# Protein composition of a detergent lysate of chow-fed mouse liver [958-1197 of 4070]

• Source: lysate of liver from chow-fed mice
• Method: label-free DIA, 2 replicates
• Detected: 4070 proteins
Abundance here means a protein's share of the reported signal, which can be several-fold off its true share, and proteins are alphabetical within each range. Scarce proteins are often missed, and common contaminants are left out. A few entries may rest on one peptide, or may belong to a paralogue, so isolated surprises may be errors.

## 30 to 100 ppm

| Gene | Protein |
| --- | --- |
| 1600014C10Rik |  |
| 2210016F16Rik |  |
| Abcb6 | ATP-binding cassette sub-family B member 6 |
| Acad10 | Acyl-CoA dehydrogenase family member 10 |
| Acot4 | Peroxisomal succinyl-coenzyme A thioesterase |
| Acot7 | Cytosolic acyl coenzyme A thioester hydrolase |
| Acp5 | Tartrate-resistant acid phosphatase type 5 |
| Acp6 | Lysophosphatidic acid phosphatase type 6 |
| Acss3 | Acyl-CoA synthetase short-chain family member 3, mitochondrial |
| Actb | Actin, cytoplasmic 1 |
| Actn1 | Alpha-actinin-1 |
| Afmid | Kynurenine formamidase |
| Aimp1 | Aminoacyl tRNA synthase complex-interacting multifunctional protein 1 |
| Ambp | Protein AMBP |
| Ap2b1 | AP-2 complex subunit beta |
| Apip | Methylthioribulose-1-phosphate dehydratase |
| Apoa4 | Apolipoprotein A-IV |
| Apoh | Beta-2-glycoprotein 1 |
| Aprt | Adenine phosphoribosyltransferase |
| Arf4 | ADP-ribosylation factor 4 |
| Arf5 | ADP-ribosylation factor 5 |
| Arl6ip1 | ADP-ribosylation factor-like protein 6-interacting protein 1 |
| Arpc1b | Actin-related protein 2/3 complex subunit 1B |
| Arsb | Arylsulfatase B |
| Atg3 | Ubiquitin-like-conjugating enzyme ATG3 |
| Atg7 | Ubiquitin-like modifier-activating enzyme ATG7 |
| Atl2 | Atlastin-2 |
| Atp1a1 | Sodium/potassium-transporting ATPase subunit alpha-1 |
| Atp1b1 | Sodium/potassium-transporting ATPase subunit beta-1 |
| Atp5pd | ATP synthase peripheral stalk subunit d, mitochondrial |
| Atp6v1a | V-type proton ATPase catalytic subunit A |
| Azgp1 | Zinc-alpha-2-glycoprotein |
| Blmh | Bleomycin hydrolase |
| Btd | Biotinidase |
| Bzw1 | eIF5-mimic protein 2 |
| C1qbp | Complement component 1 Q subcomponent-binding protein, mitochondrial |
| Cald1 |  |
| Capns1 | Calpain small subunit 1 |
| Caprin1 | Caprin-1 |
| Carhsp1 | Calcium-regulated heat stable protein 1 |
| Ces2g |  |
| Chchd2 | Coiled-coil-helix-coiled-coil-helix domain-containing protein 2 |
| Clic1 | Chloride intracellular channel protein 1 |
| Clic4 | Chloride intracellular channel protein 4 |
| Clta | Clathrin light chain A |
| Cnn3 | Calponin-3 |
| Cobll1 | Cordon-bleu protein-like 1 |
| Cope | Coatomer subunit epsilon |
| Copg1 | Coatomer subunit gamma-1 |
| Coq3 | Ubiquinone biosynthesis O-methyltransferase, mitochondrial |
| Coro1b | Coronin-1B |
| Coro1c | Coronin-1C |
| Coro7 | Coronin-7 |
| Cotl1 | Coactosin-like protein |
| Cryl1 | Lambda-crystallin homolog |
| Cse1l | Exportin-2 |
| Ctss | Cathepsin S |
| Cttn | Src substrate cortactin |
| Cyp2c67 |  |
| Cyp2c70 | Cytochrome P450 2C70 |
| Cyp2j5 | Cytochrome P450 2J5 |
| Ddc | Aromatic-L-amino-acid decarboxylase |
| Ddost | Dolichyl-diphosphooligosaccharide--protein glycosyltransferase 48 kDa subunit |
| Ddx1 | ATP-dependent RNA helicase DDX1 |
| Denr | Density-regulated protein |
| Dnaja3 | DnaJ homolog subfamily A member 3, mitochondrial |
| Dnajb11 | DnaJ homolog subfamily B member 11 |
| Dnm3 | Dynamin-3 |
| Dpp7 | Dipeptidyl peptidase 2 |
| Dynll2 | Dynein light chain 2, cytoplasmic |
| Egfr | Epidermal growth factor receptor |
| Ehd4 | EH domain-containing protein 4 |
| Eif1 | Eukaryotic translation initiation factor 1 |
| Eif3c | Eukaryotic translation initiation factor 3 subunit C |
| Eif3d | Eukaryotic translation initiation factor 3 subunit D |
| Eif3e | Eukaryotic translation initiation factor 3 subunit E |
| Eif3f | Eukaryotic translation initiation factor 3 subunit F |
| Eif3k | Eukaryotic translation initiation factor 3 subunit K |
| Eif3l | Eukaryotic translation initiation factor 3 subunit L |
| Eif4a2 | Eukaryotic initiation factor 4A-II |
| Eif4e | Eukaryotic translation initiation factor 4E |
| Eif4g1 | Eukaryotic translation initiation factor 4 gamma 1 |
| Eif5a | Eukaryotic translation initiation factor 5A-1 |
| Eloc | Elongin-C |
| Erap1 | Endoplasmic reticulum aminopeptidase 1 |
| F2 | Prothrombin |
| Faah | Fatty-acid amide hydrolase 1 |
| Fahd2a | Oxaloacetate tautomerase Fahd2a, mitochondrial |
| Farsa | Phenylalanine--tRNA ligase alpha subunit |
| Farsb | Phenylalanine--tRNA ligase beta subunit |
| Fermt2 | Fermitin family homolog 2 |
| Fis1 | Mitochondrial fission 1 protein |
| Flad1 | FAD synthase |
| Fuom | Fucose mutarotase |
| Gale | UDP-glucose 4-epimerase |
| Gfm1 | Elongation factor G, mitochondrial |
| Gfus | GDP-L-fucose synthase |
| Glrx3 | Glutaredoxin-3 |
| Gm2a | Ganglioside GM2 activator |
| Gphn | Gephyrin |
| Gpx4 | Phospholipid hydroperoxide glutathione peroxidase GPX4 |
| Gsdmd | Gasdermin-D |
| Gstm4 | Glutathione S-transferase Mu 4 |
| Gstm7 | Glutathione S-transferase Mu 7 |
| H2-B2 |  |
| Hdhd5 | Haloacid dehalogenase-like hydrolase domain-containing 5 |
| Hdlbp | Vigilin |
| Hmbs | Porphobilinogen deaminase |
| Hnmt | Histamine N-methyltransferase |
| Hnrnpab | Heterogeneous nuclear ribonucleoprotein A/B |
| Hnrnpu | Heterogeneous nuclear ribonucleoprotein U |
| Hsd17b11 | Estradiol 17-beta-dehydrogenase 11 |
| Hsd17b2 | Estradiol 17-beta-dehydrogenase 2 |
| Hsd17b7 | 3-keto-steroid reductase/17-beta-hydroxysteroid dehydrogenase 7 |
| Hsd3b5 | NADPH-dependent 3-keto-steroid reductase Hsd3b5 |
| Hsdl2 | Hydroxysteroid dehydrogenase-like protein 2 |
| Hspa1b | Heat shock 70 kDa protein 1B |
| Hsph1 | Heat shock protein 105 kDa |
| Iars1 | Isoleucine--tRNA ligase, cytoplasmic |
| Idnk | Probable gluconokinase |
| Ifi47 |  |
| Igh |  |
| Ighm | Immunoglobulin heavy constant mu |
| Iigp1b |  |
| Ints3 | Integrator complex subunit 3 |
| Isoc2b | Isochorismatase domain-containing protein 2B |
| Itih2 | Inter-alpha-trypsin inhibitor heavy chain H2 |
| Itpa | Inosine triphosphate pyrophosphatase |
| Itpr2 | Inositol 1,4,5-trisphosphate-gated calcium channel ITPR2 |
| Kank3 | KN motif and ankyrin repeat domain-containing protein 3 |
| Khsrp | Far upstream element-binding protein 2 |
| Lamp1 | Lysosome-associated membrane glycoprotein 1 |
| Letm1 | Mitochondrial proton/calcium exchanger protein |
| Lhpp | Phospholysine phosphohistidine inorganic pyrophosphate phosphatase |
| Lman2 | Vesicular integral-membrane protein VIP36 |
| Lonp2 | Lon protease homolog 2, peroxisomal |
| Lpp | Lipoma-preferred partner homolog |
| Lypla2 | Acyl-protein thioesterase 2 |
| Man2b1 | Lysosomal alpha-mannosidase |
| Mars1 | Methionine--tRNA ligase, cytoplasmic |
| Mcts1 | Malignant T-cell-amplified sequence 1 |
| Mfn2 | Mitofusin-2 |
| Mlycd | Malonyl-CoA decarboxylase, mitochondrial |
| Mrpl12 | Large ribosomal subunit protein bL12m |
| Mrps5 | Small ribosomal subunit protein uS5m |
| Mtap | S-methyl-5'-thioadenosine phosphorylase |
| Mtarc1 | Mitochondrial amidoxime-reducing component 1 |
| Mtch2 | Mitochondrial carrier homolog 2 |
| Myg1 | MYG1 exonuclease |
| Naglu |  |
| Ndufa6 | NADH dehydrogenase [ubiquinone] 1 alpha subcomplex subunit 6 |
| Ndufa7 | NADH dehydrogenase [ubiquinone] 1 alpha subcomplex subunit 7 |
| Ndufa9 | NADH dehydrogenase [ubiquinone] 1 alpha subcomplex subunit 9, mitochondrial |
| Ndufb11 | NADH dehydrogenase [ubiquinone] 1 beta subcomplex subunit 11, mitochondrial |
| Ndufb3 | NADH dehydrogenase [ubiquinone] 1 beta subcomplex subunit 3 |
| Ndufb6 | NADH dehydrogenase [ubiquinone] 1 beta subcomplex subunit 6 |
| Ndufc2 | NADH dehydrogenase [ubiquinone] 1 subunit C2 |
| Ndufs7 | NADH dehydrogenase [ubiquinone] iron-sulfur protein 7, mitochondrial |
| Ndufv2 | NADH dehydrogenase [ubiquinone] flavoprotein 2, mitochondrial |
| Nfs1 | Cysteine desulfurase |
| Nipsnap3b | Protein NipSnap homolog 3B |
| Nt5c | 5'(3')-deoxyribonucleotidase, cytosolic type |
| Nudcd3 | NudC domain-containing protein 3 |
| Nudt12 | NAD-capped RNA hydrolase NUDT12 |
| Ostc | Oligosaccharyltransferase complex subunit OSTC |
| Otub1 | Ubiquitin thioesterase OTUB1 |
| Pcyox1 | Prenylcysteine oxidase 1 |
| Pfas | Phosphoribosylformylglycinamidine synthase |
| Phyhd1 | Phytanoyl-CoA dioxygenase domain-containing protein 1 |
| Pitpnb | Phosphatidylinositol transfer protein beta isoform |
| Plin2 | Perilipin-2 |
| Pmm2 | Phosphomannomutase 2 |
| Pmpca | Mitochondrial-processing peptidase subunit alpha |
| Pmpcb | Mitochondrial-processing peptidase subunit beta |
| Poldip2 | Polymerase delta-interacting protein 2 |
| Ppbp |  |
| Ppm1b | Protein phosphatase 1B |
| Ppp2ca | Serine/threonine-protein phosphatase 2A catalytic subunit alpha isoform |
| Preb | Guanine nucleotide-exchange factor SEC12 |
| Prkar2a | cAMP-dependent protein kinase type II-alpha regulatory subunit |
| Prpf39 | Pre-mRNA-processing factor 39 |
| Prrc1 | Protein PRRC1 |
| Prxl2a | Peroxiredoxin-like 2A |
| Psmd1 | 26S proteasome non-ATPase regulatory subunit 1 |
| Psmd5 | 26S proteasome non-ATPase regulatory subunit 5 |
| Psme3 | Proteasome activator complex subunit 3 |
| Ptbp1 | Polypyrimidine tract-binding protein 1 |
| Pts | 6-pyruvoyl tetrahydrobiopterin synthase |
| Rab14 | Ras-related protein Rab-14 |
| Ranbp1 | Ran-specific GTPase-activating protein |
| Rdh11 | Retinol dehydrogenase 11 |
| Rpl30 | Large ribosomal subunit protein eL30 |
| Rpl9 | Large ribosomal subunit protein uL6 |
| Rpn1 | Dolichyl-diphosphooligosaccharide--protein glycosyltransferase subunit 1 |
| Rps10 | Small ribosomal subunit protein eS10 |
| Rps27a | Ubiquitin-ribosomal protein eS31 fusion protein |
| Rsu1 | Ras suppressor protein 1 |
| Rtn4ip1 | NAD(P)H oxidoreductase RTN4IP1, mitochondrial |
| S100a13 | Protein S100-A13 |
| Sdf2l1 | Stromal cell-derived factor 2-like protein 1 |
| Sec13 | Protein SEC13 homolog |
| Sec24c |  |
| Selenoo | Protein adenylyltransferase SelO, mitochondrial |
| Sephs1 | Selenide, water dikinase 1 |
| Septin2 | Septin-2 |
| Septin7 | Septin-7 |
| Serpinf2 | Alpha-2-antiplasmin |
| Sfxn1 | Sideroflexin-1 |
| Slco1b2 | Solute carrier organic anion transporter family member 1B2 |
| Slirp | SRA stem-loop-interacting RNA-binding protein, mitochondrial |
| Stbd1 | Starch-binding domain-containing protein 1 |
| Stoml2 | Stomatin-like protein 2, mitochondrial |
| Sugct | Succinyl-CoA:glutarate CoA-transferase |
| Sult1b1 | Sulfotransferase 1B1 |
| Surf4 | Surfeit locus protein 4 |
| Syncrip | Heterogeneous nuclear ribonucleoprotein Q |
| Taco1 | Translational activator of cytochrome c oxidase 1 |
| Tagln2 | Transgelin-2 |
| Tecr | Very-long-chain enoyl-CoA reductase |
| Timm44 | Mitochondrial import inner membrane translocase subunit TIM44 |
| Timm9 | Mitochondrial import inner membrane translocase subunit Tim9 |
| Tnrc6a | Trinucleotide repeat-containing gene 6A protein |
| Tpd52l2 | Tumor protein D54 |
| Ttc39c | Tetratricopeptide repeat protein 39C |
| Txnrd2 | Thioredoxin reductase 2, mitochondrial |
| Ubqln1 | Ubiquilin-1 |
| Uchl3 | Ubiquitin carboxyl-terminal hydrolase isozyme L3 |
| Uggt1 | UDP-glucose:glycoprotein glucosyltransferase 1 |
| Umps | Uridine 5'-monophosphate synthase |
| Uso1 | General vesicular transport factor p115 |
| Usp14 | Ubiquitin carboxyl-terminal hydrolase 14 |
| Vapa | Vesicle-associated membrane protein-associated protein A |
| Vat1 | Synaptic vesicle membrane protein VAT-1 homolog |
| Vkorc1 | Vitamin K epoxide reductase complex subunit 1 |
| Vps25 | Vacuolar protein-sorting-associated protein 25 |
| Vps29 | Vacuolar protein sorting-associated protein 29 |
| Vps51 | Vacuolar protein sorting-associated protein 51 homolog |
| Xpnpep1 | Xaa-Pro aminopeptidase 1 |
| Ykt6 | Synaptobrevin homolog YKT6 |
| Ywhah | 14-3-3 protein eta |